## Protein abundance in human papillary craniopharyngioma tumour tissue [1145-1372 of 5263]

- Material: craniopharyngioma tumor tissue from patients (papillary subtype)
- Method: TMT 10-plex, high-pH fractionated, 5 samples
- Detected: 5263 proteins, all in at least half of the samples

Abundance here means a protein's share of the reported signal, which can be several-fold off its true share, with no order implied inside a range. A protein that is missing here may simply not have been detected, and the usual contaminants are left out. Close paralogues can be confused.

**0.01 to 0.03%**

- A0A140VJC8 (Testicular tissue protein Li 2)
- A0A140VJY2 (Testicular tissue protein Li 209)
- A2ML1
- A8K2X4 (cDNA FLJ75401, highly similar to Homo sapiens endoglin (Osler-Rendu-Weber syndrome 1), mRNA)
- A8K492 (cDNA FLJ76789, highly similar to Homo sapiens methionine-tRNA synthetase (MARS), mRNA)
- A8K4T6 (cDNA FLJ76282, highly similar to Homo sapiens proteasome (prosome, macropain) 26S subunit, non-ATPase, 5 (PSMD5), mRNA)
- A8K964 (cDNA FLJ75071, highly similar to Homo sapiens pinin, desmosome associated protein (PNN), mRNA)
- A8K9M5 (cDNA FLJ77947, highly similar to Human complement protein C8 beta subunit mRNA)
- ABCB7
- ACOT7
- ADD3
- AKR1B10
- ALOX5
- ANK2
- ANP32A
- API5
- APOA2
- ARPC1A
- ATP2C1
- ATP5IF1
- ATP6V1H
- B2RE36 (cDNA, FLJ96903)
- B3KM48 (cDNA FLJ10286 fis, clone HEMBB1001384, highly similar to COP9 signalosome complex subunit 4)
- B3KTJ9 (cDNA FLJ38393 fis, clone FEBRA2007212)
- B4DN31 (Chitinase domain-containing protein 1)
- B4DPD5 (Ubiquitin thioesterase)
- B7Z6C9 (Transmembrane 9 superfamily member)
- B7Z6Q5 (Beta-galactosidase)
- B7Z8Q2 (cDNA FLJ55606, highly similar to Alpha-2-HS-glycoprotein)
- B7Z9V4 (Sodium/potassium-transporting ATPase subunit alpha)
- BPHL
- BUB3
- C1QC
- C1R
- C7
- C9orf19
- CAD
- CCAR1
- CCDC47
- CHGA
- CLCA2
- CLDN1
- CNTN1
- COL5A1
- COPE
- COPS5
- COPZ1
- COX2
- COX6B1
- COX7A2L
- CPD
- CRAT
- CSNK2A2
- CTTN
- CYB5B
- CYBB
- CYP20A1
- DDX23
- DDX6
- DHX30
- DLG1
- DNAJB11
- DNAJC19
- DYNC1I2
- E7EVH7 (Kinesin light chain)
- EFHD2
- EIF3J
- EIF3M
- EIF4A2
- ELANE
- EMD
- EPB41L3
- EPS8L2
- ERH
- ESD
- ETF1
- ETHE1
- F5H5P2 (2-oxoisovalerate dehydrogenase subunit alpha)
- F9
- FAHD1
- FBL
- FBLN2
- FBLN5
- FKBP2
- FNDC3A
- FOLR2
- FUCA1
- GAA
- GARS1
- GFM1
- GJA1
- GNG2
- GOLGA2
- GPC4
- GPX4
- GRHPR
- H1-10
- H3BN98 (40S ribosomal protein S15a)
- HDGFL3
- HEL-S-163pA
- HEL-S-277
- HEL-S-44
- HEL-S-77p
- HEXB
- HGS
- HMGB2
- HNRNPA0
- HPCAL1
- HUWE1
- ILVBL
- IST1
- ITGA1
- K4ENJ5 (Beta actin)
- KCTD12
- LAMC3
- LASP1
- LIMA1
- LRRC59
- MAN2A1
- MFGE8
- MIA2
- MRPL12
- MRPL37
- MRPS27
- MSI2
- MST065
- MTCH1
- MYBBP1A
- MYO1E
- NADK2
- NCEH1
- NCLN
- NCSTN
- NDUFA6
- NDUFA7
- NDUFA8
- NDUFAF4
- NDUFB5
- NDUFB9
- NDUFC2
- NDUFS4
- NDUFS7
- NSDHL
- NUP210
- NUP98
- OXA1L
- P4HA2
- PARP4
- PCSK1N
- PDK3
- PDLIM4
- PDLIM7
- PDPR
- PDS5B
- PECAM1
- PEF1
- PIGT
- PLOD1
- PON2
- PPA1
- PPP3CA
- PRKAG1
- PRKAR2A
- PROS1
- PRPF40A
- PRPSAP2
- PSIP1
- PSMB2
- PSMB3
- PSMB5
- PSMC4
- PSMD6
- Q53HG1 (NADH dehydrogenase [ubiquinone] 1 alpha subcomplex subunit 12)
- Q53HU7 (Eukaryotic translation initiation factor 3 subunit I)
- Q59E93 (Aminopeptidase)
- RAB18
- RAB27A
- RAB2A
- RAB3C
- RAB3GAP2
- RBM4B
- RETSAT
- RP2
- RPA1
- RPS25
- RPS27L
- RPS6KA1
- RRAS
- SAP18
- SART3
- SCO1
- SEC11A
- SEC23B
- SEC61B
- SEC63
- SEPTIN8
- SERBP1
- SERPINB6
- SH3BGRL3
- SLC25A22
- SLC27A2
- SLC44A2
- SMARCA2
- SNU13
- SORL1
- SPR
- SRP9
- SRSF7
- STIM1
- STRAP
- STXBP2
- SURF4
- TARDBP
- TCIRG1
- THY1
- TMPO
- TOLLIP
- TP53BP1
- TSN
- TWF2
- TXNRD2
- UBA6
- UGDH
- USP7
- VPS29
- YBX1
- ZMPSTE24
- ZNF185